## Ttc17, Tetratricopeptide repeat protein 17, Mus musculus

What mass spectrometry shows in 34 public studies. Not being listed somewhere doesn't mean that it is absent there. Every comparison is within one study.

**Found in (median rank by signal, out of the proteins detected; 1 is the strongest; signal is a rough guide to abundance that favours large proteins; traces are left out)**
- mini-oocytes | #1100 of 6000 (1 study)
- kidney tubules | #1600 of 6600 (1 study)
- cortical GFP-negative cells | #1800 of 4700 (1 study)
- NIH-3T3 cells | #3200 of 6800 (1 study)
- astrocytes | #3600 of 6100 (1 study)
- podocytes | #4200 of 7400 (1 study)
- colon epithelial cells | #4500 of 7700 (1 study)
- embryonic fibroblasts | #4700 of 8300 (2 studies)
- colon epithelium (Mus musculus with Citrobacter rodentium) | #4100 of 6300 (1 study)
- spermatocytes | #4400 of 7000 (1 study)
- bone marrow-derived macrophages | #4600 of 7800 (1 study)
- bone marrow inflammatory monocytes | #4300 of 6700 (1 study)
- round spermatids | #4400 of 7000 (1 study)
- CD8+ T cells | #4700 of 7700 (1 study)
- MIN6 cells | #5100 of 8300 (1 study)
- liver | #5100 of 7900 (3 studies, 5100 to 6800)
- retina | #4900 of 7300 (1 study)
- cortical neurons | #5300 of 8600 (1 study)
- blood progenitor cells | #5600 of 8300 (1 study)
- primary neurons | #6000 of 9200 (1 study)

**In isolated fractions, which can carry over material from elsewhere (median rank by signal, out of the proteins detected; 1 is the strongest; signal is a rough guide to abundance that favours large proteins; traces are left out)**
- liver, nucleus | #480 of 2800 (1 study)
- brain, nucleus | #720 of 3100 (1 study)

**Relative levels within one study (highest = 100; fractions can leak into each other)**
- morula 100, late 1-cell embryo 86, 8-cell embryo 86, MII oocytes 86, down to blastocyst 9

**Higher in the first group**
- Compound 27 Elovl1 inhibitor (7 days) vs vehicle, in membrane fraction of bone marrow cells from INR leukemic mice co-cultured with bone marrow endothelial cells: 1.5-fold (n=3)
- CD3/CD28 activation for 24 h vs non-stimulated, empty vector, in primary CD4+ T cells from mice transduced with an empty vector: 2.2-fold (n=4)
- CD3/CD28 activation for 48 h vs non-stimulated, empty vector, in primary CD4+ T cells from mice transduced with an empty vector: 2.9-fold (n=4)
- CD3/CD28 stimulation for 48 h vs not stimulated, Foxk1 knockout, in CD8+ T cells from wild-type mice: 2.5-fold (n=4)
- wild-type C. rodentium-attached cells (6 dpi) vs uninfected, in EpCAM+ colonic epithelial cells sorted from distal colon of C57BL/6 mice: 1.3-fold (n=3)
- CRM12 C. rodentium-attached cells (6 dpi) vs uninfected, in EpCAM+ colonic epithelial cells sorted from distal colon of C57BL/6 mice: 1.3-fold (n=3)
- CYLD-deficient vs wild-type, day 4 of reprogramming, in mouse embryonic fibroblasts and early iPSC colonies during reprogramming with Yamanaka factors: 1.5-fold (n=3)
- wild-type Citrobacter rodentium infection vs uninfected, in intestinal epithelial cells isolated from the colon of mice: 1.4-fold (n=2)
- spared nerve injury vs sham surgery, 14 days after, in sciatic nerve of 4-week-old male mice: 1.9-fold (n=6)
- zygotene vs leptotene spermatocytes, in sorted male germ cells from mouse testis: 1.8-fold (n=3)

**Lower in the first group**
- day 3 vs day 0 of reprogramming, CYLD-deficient, in mouse embryonic fibroblasts and early iPSC colonies during reprogramming with Yamanaka factors: 1.9-fold (n=3)
- postnatal day 5 vs day 2, in oocytes isolated from mouse ovaries: 2.9-fold (n=6)

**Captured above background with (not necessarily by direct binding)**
- Twinkle-K320E-APEX2 vs empty vector, in APEX2 proximity-labelling streptavidin pull-downs from mouse C2C12 myoblasts: quantified only in K320E-APEX2 (n=3)
- biotin added vs no biotin, after yeast cell uptake, in streptavidin pull-downs from mouse MuTuDC dendritic cells expressing TurboID-IRAP: quantified only in with biotin (n=4)

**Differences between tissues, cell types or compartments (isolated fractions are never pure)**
- MoVes vs small EVs, in extracellular vesicles from mouse 4T1 breast cancer cells: quantified only in MoVes (n=3)
- MoVes vs large EVs, in extracellular vesicles from mouse 4T1 breast cancer cells: 7.6-fold higher (n=3)